Os10g0411800 protein (Os10g0411800), Oryza sativa [Q0IXR6]

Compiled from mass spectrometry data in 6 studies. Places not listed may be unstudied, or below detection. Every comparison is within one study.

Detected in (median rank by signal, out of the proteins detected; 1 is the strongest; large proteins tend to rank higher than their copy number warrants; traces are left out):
seed | #160 of 6000 (1 study)
seedling | #200 of 4200 (1 study)
cultured cells | #280 of 1900 (1 study)
leaf | #700 of 7800 (3 studies, 180 to 4100)

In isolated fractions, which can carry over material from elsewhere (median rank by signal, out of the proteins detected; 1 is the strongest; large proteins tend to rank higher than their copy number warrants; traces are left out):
mature grain, starch granules | #220 of 1200 (1 study)

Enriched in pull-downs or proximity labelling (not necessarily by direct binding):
pull-downs from native extracts of 2-week-old rice seedlings | pull-down from GPX1-overexpressing line vs wild type | 3.1-fold (n=3)

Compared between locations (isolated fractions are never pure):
Oryza sativa | seed vs leaf | 6.9-fold higher (n=3)